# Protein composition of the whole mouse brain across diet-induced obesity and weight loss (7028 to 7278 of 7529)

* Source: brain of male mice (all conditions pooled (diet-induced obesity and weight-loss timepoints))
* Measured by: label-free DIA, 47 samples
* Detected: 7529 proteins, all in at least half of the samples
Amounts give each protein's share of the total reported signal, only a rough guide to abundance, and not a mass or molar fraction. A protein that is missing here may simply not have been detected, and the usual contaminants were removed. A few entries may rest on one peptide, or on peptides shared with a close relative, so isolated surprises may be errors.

| rank | gene | name | share (ppm) | found in |
| --- | --- | --- | --- | --- |
| 7028 | Slco3a1 | Solute carrier organic anion transporter family member 3A1 | 1.6 | 47/47 |
| 7029 | Pecam1 | Platelet endothelial cell adhesion molecule | 1.6 | 46/47 |
| 7030 | Pold2 | DNA polymerase delta subunit 2 | 1.6 | 32/47 |
| 7031 | Supt7l | STAGA complex 65 subunit gamma | 1.6 | 47/47 |
| 7032 | Ddx24 | ATP-dependent RNA helicase DDX24 | 1.6 | 47/47 |
| 7033 | Dipk2a | Divergent protein kinase domain 2A | 1.6 | 47/47 |
| 7034 | Tsga10 | Testis-specific gene 10 protein | 1.6 | 46/47 |
| 7035 | Exoc3l4 | Exocyst complex component 3-like protein 4 | 1.6 | 46/47 |
| 7036 | Fastkd5 | FAST kinase domain-containing protein 5, mitochondrial | 1.6 | 47/47 |
| 7037 | Polr3e | DNA-directed RNA polymerase III subunit RPC5 | 1.6 | 47/47 |
| 7038 | Notch2 | Neurogenic locus notch homolog protein 2 | 1.6 | 47/47 |
| 7039 | Wdr73 | Integrator complex assembly factor WDR73 | 1.6 | 47/47 |
| 7040 | Pcbp4 | Poly(rC)-binding protein 4 | 1.6 | 44/47 |
| 7041 | Tmem130 | Transmembrane protein 130 | 1.6 | 39/47 |
| 7042 | Taok3 | Serine/threonine-protein kinase TAO3 | 1.6 | 47/47 |
| 7043 | Secisbp2l | Selenocysteine insertion sequence-binding protein 2-like | 1.5 | 47/47 |
| 7044 | Kcnk4 | Potassium channel subfamily K member 4 | 1.5 | 39/47 |
| 7045 | Btbd9 | BTB/POZ domain-containing protein 9 | 1.5 | 47/47 |
| 7046 | Rpusd1 | RNA pseudouridylate synthase domain-containing protein 1 | 1.5 | 47/47 |
| 7047 | Retreg1 | Reticulophagy regulator 1 | 1.5 | 45/47 |
| 7048 | Slc7a6 | Y+L amino acid transporter 2 | 1.5 | 46/47 |
| 7049 | Pomc | Pro-opiomelanocortin | 1.5 | 35/47 |
| 7050 | Pja1 | E3 ubiquitin-protein ligase Praja-1 | 1.5 | 47/47 |
| 7051 | Dbndd1 | Dysbindin domain-containing protein 1 | 1.5 | 28/47 |
| 7052 | Clock | Circadian locomoter output cycles protein kaput | 1.5 | 46/47 |
| 7053 | Large1 | Xylosyl- and glucuronyltransferase LARGE1 | 1.5 | 45/47 |
| 7054 | Ces1f | Carboxylesterase 1F | 1.5 | 29/47 |
| 7055 | Casp9 | Caspase-9 | 1.5 | 33/47 |
| 7056 | Cep120 | Centrosomal protein of 120 kDa | 1.5 | 44/47 |
| 7057 | Dop1a | Protein DOP1A | 1.5 | 47/47 |
| 7058 | Ninj1 | Ninjurin-1 | 1.5 | 47/47 |
| 7059 | Sidt2 | SID1 transmembrane family member 2 | 1.5 | 43/47 |
| 7060 | Lsg1 | Large subunit GTPase 1 homolog | 1.5 | 47/47 |
| 7061 | Pex26 | Peroxisome assembly protein 26 | 1.5 | 38/47 |
| 7062 | Kctd7 | BTB/POZ domain-containing protein KCTD7 | 1.5 | 47/47 |
| 7063 | Dusp26 | Dual specificity protein phosphatase 26 | 1.5 | 40/47 |
| 7064 | Kifc3 | Kinesin-like protein KIFC3 | 1.5 | 47/47 |
| 7065 | Sphk1 | Sphingosine kinase 1 | 1.5 | 44/47 |
| 7066 | Zmynd11 | Zinc finger MYND domain-containing protein 11 | 1.5 | 37/47 |
| 7067 | Slc2a4 | Solute carrier family 2, facilitated glucose transporter member 4 | 1.5 | 47/47 |
| 7068 | Cfb | Complement factor B | 1.5 | 46/47 |
| 7069 | Noc2l | Nucleolar complex protein 2 homolog | 1.5 | 39/47 |
| 7070 | Slx9 | Ribosome biogenesis protein SLX9 homolog | 1.5 | 39/47 |
| 7071 | Kcnj2/Kcnj12 | Inward rectifier potassium channel 2 | 1.5 | 28/47 |
| 7072 | Tp53inp2 | Tumor protein p53-inducible nuclear protein 2 | 1.5 | 33/47 |
| 7073 | Bysl | Bystin | 1.5 | 47/47 |
| 7074 | Tubgcp5 | Gamma-tubulin complex component 5 | 1.5 | 47/47 |
| 7075 | Gpr89 | Golgi pH regulator | 1.5 | 47/47 |
| 7076 | Slc36a2 | Proton-coupled amino acid transporter 2 | 1.5 | 27/47 |
| 7077 | Appbp2 | Amyloid protein-binding protein 2 | 1.4 | 31/47 |
| 7078 | Ubxn2a | UBX domain-containing protein 2A | 1.4 | 41/47 |
| 7079 | Sema6b | Semaphorin-6B | 1.4 | 36/47 |
| 7080 | Znf532 | Zinc finger protein 532 | 1.4 | 47/47 |
| 7081 | Fmnl3 | Formin-like protein 3 | 1.4 | 47/47 |
| 7082 | Rusc2 | AP-4 complex accessory subunit RUSC2 | 1.4 | 47/47 |
| 7083 | Kirrel1 | Kin of IRRE-like protein 1 | 1.4 | 46/47 |
| 7084 | Brd2 | Bromodomain-containing protein 2 | 1.4 | 47/47 |
| 7085 | Pdzd4 | PDZ domain-containing protein 4 | 1.4 | 40/47 |
| 7086 | Bcl11a | BCL11 transcription factor A | 1.4 | 47/47 |
| 7087 | Ints14 | Integrator complex subunit 14 | 1.4 | 39/47 |
| 7088 | Tmem231 | Transmembrane protein 231 | 1.4 | 47/47 |
| 7089 | Med9 | Mediator of RNA polymerase II transcription subunit 9 | 1.4 | 34/47 |
| 7090 | Dhx8 | ATP-dependent RNA helicase DHX8 | 1.4 | 47/47 |
| 7091 | Lsm11 | U7 snRNA-associated Sm-like protein LSm11 | 1.4 | 47/47 |
| 7092 | Abca8b | ABC-type organic anion transporter ABCA8B | 1.4 | 47/47 |
| 7093 | Selenop | Selenoprotein P | 1.4 | 25/47 |
| 7094 | Bbs9 | Protein PTHB1 | 1.4 | 31/47 |
| 7095 | Faxc | Failed axon connections homolog | 1.4 | 47/47 |
| 7096 | Gabrg3 | Gamma-aminobutyric acid receptor subunit gamma-3 | 1.4 | 47/47 |
| 7097 | Fhip2b | FHF complex subunit HOOK-interacting protein 2B | 1.4 | 38/47 |
| 7098 | Afap1l1 | Actin filament-associated protein 1-like 1 | 1.4 | 47/47 |
| 7099 | Cep350 | Centrosome-associated protein 350 | 1.4 | 46/47 |
| 7100 | Hspb8 | Heat shock protein beta-8 | 1.4 | 47/47 |
| 7101 | Lrrk1 | Leucine-rich repeat serine/threonine-protein kinase 1 | 1.4 | 35/47 |
| 7102 | Zfyve28 | Lateral signaling target protein 2 homolog | 1.4 | 47/47 |
| 7103 | Stk17b | Serine/threonine-protein kinase 17B | 1.4 | 43/47 |
| 7104 | Trim56 | E3 ubiquitin-protein ligase TRIM56 | 1.4 | 47/47 |
| 7105 | Pdcd11 | Protein RRP5 homolog | 1.3 | 47/47 |
| 7106 | Kiaa0319 | Dyslexia-associated protein KIAA0319 homolog | 1.3 | 29/47 |
| 7107 | Itpripl2 | Inositol 1,4,5-trisphosphate receptor-interacting protein-like 2 | 1.3 | 41/47 |
| 7108 | Iqcg | Dynein regulatory complex protein 9 | 1.3 | 37/47 |
| 7109 | Slain1 | SLAIN motif-containing protein 1 | 1.3 | 44/47 |
| 7110 | Sp2 | Transcription factor Sp2 | 1.3 | 36/47 |
| 7111 | Chrna4 | Neuronal acetylcholine receptor subunit alpha-4 | 1.3 | 47/47 |
| 7112 | Nadsyn1 | Glutamine-dependent NAD(+) synthetase | 1.3 | 47/47 |
| 7113 | Usp6nl | USP6 N-terminal-like protein | 1.3 | 43/47 |
| 7114 | Znf148 | Zinc finger protein 148 | 1.3 | 42/47 |
| 7115 | Dtnbp1 | Dysbindin | 1.3 | 47/47 |
| 7116 | Rfxap | Regulatory factor X-associated protein | 1.3 | 47/47 |
| 7117 | Necab3 | N-terminal EF-hand calcium-binding protein 3 | 1.3 | 47/47 |
| 7118 | Utp14a | U3 small nucleolar RNA-associated protein 14 homolog A | 1.3 | 47/47 |
| 7119 | Fam131a | Protein FAM131A | 1.3 | 47/47 |
| 7120 | Polr2d | DNA-directed RNA polymerase II subunit RPB4 | 1.3 | 47/47 |
| 7121 | Slf1 | SMC5-SMC6 complex localization factor protein 1 | 1.3 | 42/47 |
| 7122 | Auts2 | Autism susceptibility gene 2 protein homolog | 1.3 | 47/47 |
| 7123 | Klhdc10 | Kelch domain-containing protein 10 | 1.3 | 47/47 |
| 7124 | Zdhhc21 | Palmitoyltransferase ZDHHC21 | 1.3 | 47/47 |
| 7125 | Ckmt2 | Creatine kinase S-type, mitochondrial | 1.3 | 47/47 |
| 7126 | Adat3 | Probable inactive tRNA-specific adenosine deaminase-like protein 3 | 1.3 | 47/47 |
| 7127 | Ccnl1 | Cyclin-L1 | 1.3 | 42/47 |
| 7128 | Serpina6 | Corticosteroid-binding globulin | 1.3 | 35/47 |
| 7129 | Tmem87b | Transmembrane protein 87B | 1.3 | 47/47 |
| 7130 | Ints10 | Integrator complex subunit 10 | 1.3 | 47/47 |
| 7131 | Rbpms | RNA-binding protein with multiple splicing | 1.3 | 45/47 |
| 7132 | Dab2 | Disabled homolog 2 | 1.3 | 47/47 |
| 7133 | Scaf4 | SR-related and CTD-associated factor 4 | 1.3 | 44/47 |
| 7134 | Pfkfb4 | 6-phosphofructo-2-kinase/fructose-2,6-bisphosphatase 4 | 1.3 | 31/47 |
| 7135 | Herpud2 | Homocysteine-responsive endoplasmic reticulum-resident ubiquitin-like domain member 2 protein | 1.3 | 29/47 |
| 7136 | Q80WR5 | UPF0688 protein C1orf174 homolog | 1.3 | 43/47 |
| 7137 | Polg | DNA polymerase subunit gamma-1 | 1.3 | 47/47 |
| 7138 | Ttll7 | Tubulin polyglutamylase TTLL7 | 1.3 | 46/47 |
| 7139 | Akr1c6 | Estradiol 17 beta-dehydrogenase 5 | 1.3 | 47/47 |
| 7140 | Pyurf | Protein preY, mitochondrial | 1.3 | 41/47 |
| 7141 | Parp3 | Protein mono-ADP-ribosyltransferase PARP3 | 1.3 | 46/47 |
| 7142 | Rassf8 | Ras association domain-containing protein 8 | 1.3 | 47/47 |
| 7143 | Fhod1 | FH1/FH2 domain-containing protein 1 | 1.2 | 37/47 |
| 7144 | Yju2 | Splicing factor YJU2 | 1.2 | 47/47 |
| 7145 | Ntsr1 | Neurotensin receptor type 1 | 1.2 | 46/47 |
| 7146 | Shc2 | SHC-transforming protein 2 | 1.2 | 47/47 |
| 7147 | Peg3 | Paternally-expressed gene 3 protein | 1.2 | 47/47 |
| 7148 | Fggy | FGGY carbohydrate kinase domain-containing protein | 1.2 | 47/47 |
| 7149 | Lrrc24 | Leucine-rich repeat-containing protein 24 | 1.2 | 47/47 |
| 7150 | Ddx59 | Probable ATP-dependent RNA helicase DDX59 | 1.2 | 47/47 |
| 7151 | Brd3 | Bromodomain-containing protein 3 | 1.2 | 45/47 |
| 7152 | Dhrsx | Polyprenol dehydrogenase | 1.2 | 47/47 |
| 7153 | Usp45 | Ubiquitin carboxyl-terminal hydrolase 45 | 1.2 | 33/47 |
| 7154 | Smarcd2 | SWI/SNF-related matrix-associated actin-dependent regulator of chromatin subfamily D member 2 | 1.2 | 47/47 |
| 7155 | Rc3h2 | Roquin-2 | 1.2 | 47/47 |
| 7156 | Q8BP99 | UPF0500 protein C1orf216 homolog | 1.2 | 47/47 |
| 7157 | Nhsl3 | NHS-like protein 3 | 1.2 | 47/47 |
| 7158 | Eral1 | GTPase Era, mitochondrial | 1.2 | 29/47 |
| 7159 | Med31 | Mediator of RNA polymerase II transcription subunit 31 | 1.2 | 47/47 |
| 7160 | Heatr6 | HEAT repeat-containing protein 6 | 1.2 | 47/47 |
| 7161 | Apba3 | Amyloid-beta A4 precursor protein-binding family A member 3 | 1.2 | 39/47 |
| 7162 | Limd1 | LIM domain-containing protein 1 | 1.2 | 37/47 |
| 7163 | Suco | SUN domain-containing ossification factor | 1.2 | 47/47 |
| 7164 | Fchsd1 | F-BAR and double SH3 domains protein 1 | 1.2 | 47/47 |
| 7165 | Tbc1d25 | TBC1 domain family member 25 | 1.2 | 25/47 |
| 7166 | Synj2 | Synaptojanin-2 | 1.2 | 47/47 |
| 7167 | Mettl16 | RNA N(6)-adenosine-methyltransferase METTL16 | 1.2 | 42/47 |
| 7168 | Rybp | RING1 and YY1-binding protein | 1.2 | 47/47 |
| 7169 | Q8R3Y5 | Uncharacterized protein C19orf47 homolog | 1.2 | 47/47 |
| 7170 | Rnf112 | RING finger protein 112 | 1.2 | 47/47 |
| 7171 | Nol6 | Nucleolar protein 6 | 1.2 | 47/47 |
| 7172 | Dcp2 | m7GpppN-mRNA hydrolase | 1.2 | 47/47 |
| 7173 | Actr8 | Actin-related protein 8 | 1.2 | 45/47 |
| 7174 | Spire2 | Protein spire homolog 2 | 1.2 | 47/47 |
| 7175 | Ptp4a3 | Protein tyrosine phosphatase type IVA 3 | 1.2 | 34/47 |
| 7176 | Fgf13 | Fibroblast growth factor 13 | 1.2 | 43/47 |
| 7177 | Spp1 | Osteopontin | 1.2 | 24/47 |
| 7178 | Tsr1 | Pre-rRNA-processing protein TSR1 homolog | 1.2 | 47/47 |
| 7179 | Pnisr | Arginine/serine-rich protein PNISR | 1.2 | 40/47 |
| 7180 | Ints4 | Integrator complex subunit 4 | 1.2 | 47/47 |
| 7181 | Smarcad1 | SWI/SNF-related matrix-associated actin-dependent regulator of chromatin subfamily A containing DEAD/H box 1 | 1.2 | 47/47 |
| 7182 | Pik3c2a | Phosphatidylinositol 4-phosphate 3-kinase C2 domain-containing subunit alpha | 1.2 | 47/47 |
| 7183 | D8Ertd738e | Leydig cell tumor 10 kDa protein homolog | 1.2 | 47/47 |
| 7184 | Cemip2 | Cell surface hyaluronidase | 1.2 | 47/47 |
| 7185 | Tnnt3 | Troponin T, fast skeletal muscle | 1.2 | 34/47 |
| 7186 | Ambra1 | Activating molecule in BECN1-regulated autophagy protein 1 | 1.2 | 47/47 |
| 7187 | Gtpbp3 | 5-taurinomethyluridine-[tRNA] synthase subunit GTPB3, mitochondrial | 1.2 | 39/47 |
| 7188 | Trmt44 | Probable tRNA (uracil-O(2)-)-methyltransferase | 1.2 | 44/47 |
| 7189 | Otof | Otoferlin | 1.2 | 47/47 |
| 7190 | Ipo8 | Importin-8 | 1.2 | 47/47 |
| 7191 | Trim26 | Tripartite motif-containing protein 26 | 1.2 | 42/47 |
| 7192 | Gtf2h4 | General transcription factor IIH subunit 4 | 1.1 | 47/47 |
| 7193 | Mrm2 | rRNA methyltransferase 2, mitochondrial | 1.1 | 35/47 |
| 7194 | Nom1 | Nucleolar MIF4G domain-containing protein 1 | 1.1 | 47/47 |
| 7195 | Erich5 | Glutamate-rich protein 5 | 1.1 | 47/47 |
| 7196 | Slc16a3 | Monocarboxylate transporter 4 | 1.1 | 43/47 |
| 7197 | Ripor2 | Rho family-interacting cell polarization regulator 2 | 1.1 | 47/47 |
| 7198 | Tmem132d | Transmembrane protein 132D | 1.1 | 46/47 |
| 7199 | Ints5 | Integrator complex subunit 5 | 1.1 | 47/47 |
| 7200 | Kif22 | Kinesin-like protein KIF22 | 1.1 | 29/47 |
| 7201 | Bbs5 | BBSome complex member BBS5 | 1.1 | 39/47 |
| 7202 | Stk16 | Serine/threonine-protein kinase 16 | 1.1 | 47/47 |
| 7203 | Nsmce2 | E3 SUMO-protein ligase NSE2 | 1.1 | 42/47 |
| 7204 | Trmt2a | tRNA (uracil-5-)-methyltransferase homolog A | 1.1 | 47/47 |
| 7205 | Vav1 | Proto-oncogene vav | 1.1 | 39/47 |
| 7206 | Eps8l1 | Epidermal growth factor receptor kinase substrate 8-like protein 1 | 1.1 | 26/47 |
| 7207 | Tnks | Poly [ADP-ribose] polymerase tankyrase-1 | 1.1 | 45/47 |
| 7208 | Casp7 | Caspase-7 | 1.1 | 42/47 |
| 7209 | Phf6 | PHD finger protein 6 | 1.1 | 47/47 |
| 7210 | Zfand5 | AN1-type zinc finger protein 5 | 1.1 | 47/47 |
| 7211 | Klhdc9 | Kelch domain-containing protein 9 | 1.1 | 47/47 |
| 7212 | Wac | WW domain-containing adapter protein with coiled-coil | 1.1 | 47/47 |
| 7213 | Rai14 | Ankycorbin | 1.1 | 47/47 |
| 7214 | Frmpd1 | FERM and PDZ domain-containing protein 1 | 1.1 | 43/47 |
| 7215 | Sirt1 | NAD-dependent protein deacetylase sirtuin-1 | 1.1 | 47/47 |
| 7216 | Tcf4 | Transcription factor 4 | 1.1 | 47/47 |
| 7217 | Nek3 | Serine/threonine-protein kinase Nek3 | 1.1 | 47/47 |
| 7218 | Zfyve26 | Zinc finger FYVE domain-containing protein 26 | 1.1 | 47/47 |
| 7219 | Dtx1 | E3 ubiquitin-protein ligase DTX1 | 1.1 | 46/47 |
| 7220 | Ece2/Eef1akmt4-Ece2 | Endothelin-converting enzyme 2 | 1.1 | 43/47 |
| 7221 | Rgl2 | Ral guanine nucleotide dissociation stimulator-like 2 | 1.1 | 47/47 |
| 7222 | Gjb1 | Gap junction beta-1 protein | 1.1 | 47/47 |
| 7223 | Zc3hav1 | Zinc finger CCCH-type antiviral protein 1 | 1.1 | 46/47 |
| 7224 | Uts2 | Urotensin-2 | 1.1 | 46/47 |
| 7225 | Ppfibp2 | Liprin-beta-2 | 1.1 | 47/47 |
| 7226 | Zhx2 | Zinc fingers and homeoboxes protein 2 | 1.1 | 47/47 |
| 7227 | Zfyve16 | Zinc finger FYVE domain-containing protein 16 | 1.1 | 46/47 |
| 7228 | Inpp5d | Phosphatidylinositol 3,4,5-trisphosphate 5-phosphatase 1 | 1.1 | 38/47 |
| 7229 | Trim65 | E3 ubiquitin-protein ligase TRIM65 | 1.1 | 46/47 |
| 7230 | Mocs1 | Molybdenum cofactor biosynthesis protein 1 | 1.1 | 47/47 |
| 7231 | Slfn5 | Schlafen family member 5 | 1 | 47/47 |
| 7232 | Prkdc | DNA-dependent protein kinase catalytic subunit | 1 | 45/47 |
| 7233 | Irak4 | Interleukin-1 receptor-associated kinase 4 | 1 | 47/47 |
| 7234 | Enc1 | Ectoderm-neural cortex protein 1 | 1 | 47/47 |
| 7235 | Inip | SOSS complex subunit C | 1 | 46/47 |
| 7236 | Slco1a4 | Solute carrier organic anion transporter family member 1A4 | 1 | 47/47 |
| 7237 | Armcx1 | Armadillo repeat-containing X-linked protein 1 | 1 | 47/47 |
| 7238 | Grin2c | Glutamate receptor ionotropic, NMDA 2C | 1 | 46/47 |
| 7239 | Fcmr | Immunoglobulin mu Fc receptor | 1 | 33/47 |
| 7240 | Ube2g2 | Ubiquitin-conjugating enzyme E2 G2 | 1 | 30/47 |
| 7241 | Pipox | Peroxisomal sarcosine oxidase | 1 | 47/47 |
| 7242 | Marchf6 | E3 ubiquitin-protein ligase MARCHF6 | 1 | 27/47 |
| 7243 | Camta2 | Calmodulin-binding transcription activator 2 | 1 | 47/47 |
| 7244 | Asb1 | Ankyrin repeat and SOCS box protein 1 | 0.99 | 47/47 |
| 7245 | Irs1 | Insulin receptor substrate 1 | 0.99 | 47/47 |
| 7246 | Sin3a | Paired amphipathic helix protein Sin3a | 0.98 | 47/47 |
| 7247 | Tmem164 | Transmembrane protein 164 | 0.98 | 47/47 |
| 7248 | Znf592 | Zinc finger protein 592 | 0.98 | 47/47 |
| 7249 | Cntn5 | Contactin-5 | 0.98 | 46/47 |
| 7250 | Scyl3 | Protein-associating with the carboxyl-terminal domain of ezrin | 0.98 | 47/47 |
| 7251 | Dnmt3a | DNA (cytosine-5)-methyltransferase 3A | 0.97 | 47/47 |
| 7252 | Dlc1 | Rho GTPase-activating protein 7 | 0.97 | 46/47 |
| 7253 | Gpat3 | Glycerol-3-phosphate acyltransferase 3 | 0.96 | 46/47 |
| 7254 | Ints2 | Integrator complex subunit 2 | 0.96 | 45/47 |
| 7255 | Cfap300 | Cilia- and flagella-associated protein 300 | 0.96 | 46/47 |
| 7256 | Ep300 | Histone acetyltransferase p300 | 0.96 | 47/47 |
| 7257 | Atp6v1g3 | V-type proton ATPase subunit G 3 | 0.96 | 28/47 |
| 7258 | Cyhr1 | Cysteine and histidine-rich protein 1 | 0.95 | 28/47 |
| 7259 | Arhgap10 | Rho GTPase-activating protein 10 | 0.95 | 38/47 |
| 7260 | Ppm1d | Protein phosphatase 1D | 0.95 | 42/47 |
| 7261 | Trim36 | E3 ubiquitin-protein ligase Trim36 | 0.94 | 47/47 |
| 7262 | Ust | Uronyl 2-sulfotransferase | 0.94 | 47/47 |
| 7263 | Chst2 | Carbohydrate sulfotransferase 2 | 0.93 | 47/47 |
| 7264 | Sstr3 | Somatostatin receptor type 3 | 0.93 | 47/47 |
| 7265 | Mfsd3 | Major facilitator superfamily domain-containing protein 3 | 0.93 | 35/47 |
| 7266 | Dicer1 | Endoribonuclease Dicer | 0.93 | 36/47 |
| 7267 | Nrsn1 | Neurensin-1 | 0.93 | 47/47 |
| 7268 | Nek10 | Serine/threonine-protein kinase Nek10 | 0.93 | 29/47 |
| 7269 | Usp53 | Ubiquitin carboxyl-terminal hydrolase 53 | 0.92 | 46/47 |
| 7270 | Mrgbp | MRG/MORF4L-binding protein | 0.92 | 47/47 |
| 7271 | Kctd5 | BTB/POZ domain-containing protein KCTD5 | 0.92 | 44/47 |
| 7272 | Szt2 | KICSTOR complex protein SZT2 | 0.91 | 47/47 |
| 7273 | Golm1 | Golgi membrane protein 1 | 0.91 | 46/47 |
| 7274 | Tlk2 | Serine/threonine-protein kinase tousled-like 2 | 0.91 | 47/47 |
| 7275 | Selenon | Selenoprotein N | 0.91 | 38/47 |
| 7276 | Dcdc2 | Doublecortin domain-containing protein 2 | 0.91 | 26/47 |
| 7277 | Oprm1 | Mu-type opioid receptor | 0.9 | 35/47 |
| 7278 | Heatr5a | HEAT repeat-containing protein 5A | 0.9 | 46/47 |